# Histone deacetylase 4 (Hdac4) in Rattus norvegicus [Q99P99]

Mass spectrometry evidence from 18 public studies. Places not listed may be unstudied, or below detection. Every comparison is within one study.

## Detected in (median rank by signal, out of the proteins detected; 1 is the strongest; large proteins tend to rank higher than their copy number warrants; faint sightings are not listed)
- frontal cortex  #2300 of 4800 (1 study)
- hippocampus  #3100 of 8000 (3 studies, 3000 to 4200)
- thymus  #2200 of 3800 (1 study)
- spinal cord  #2700 of 4900 (3 studies, 130 to 4500)
- cortical neurons  #2700 of 4700 (1 study)
- lateral septum  #2400 of 3800 (1 study)
- INS-1E cells  #4100 of 10000 (1 study)
- cultured neuronal cells  #3500 of 6300 (1 study)
- nucleus accumbens  #3000 of 4600 (1 study)
- cerebellum molecular layer  #3400 of 5100 (1 study)
- heart primordium  #4500 of 7200 (1 study)

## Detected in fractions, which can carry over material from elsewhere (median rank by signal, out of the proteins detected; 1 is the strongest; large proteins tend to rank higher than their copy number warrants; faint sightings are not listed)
- INS-1E cells, cytoplasm  #1700 of 6800 (1 study)

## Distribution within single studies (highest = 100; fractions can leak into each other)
- fractions of INS-1E cells: cytoplasm 100, whole 26, membranes 4

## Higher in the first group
- membrane-enriched fraction of rat L6 myoblast cell line differentiated into myotubes | 7-day myotubes vs undifferentiated myoblasts | 2-fold (n=3)

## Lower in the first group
- rat primary oligodendrocyte precursor cells differentiated into oligodendrocytes in culture for 72 h after siRNA electroporation | Fbxw7 siRNA knockdown vs non-targeting control siRNA | 1.5-fold (n=5)

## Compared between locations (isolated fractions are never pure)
- Rattus norvegicus INS-1E cells | cytoplasm vs total lysate | 2.8-fold higher (n=3)
- Rattus norvegicus INS-1E cells | membrane fraction vs total lysate | 8.6-fold lower (n=3)

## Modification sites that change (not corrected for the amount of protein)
- S466 phosphorylation (Q99P99): differentiated rat L6 myotubes | DNP vs untreated | 1.9-fold lower (n=4)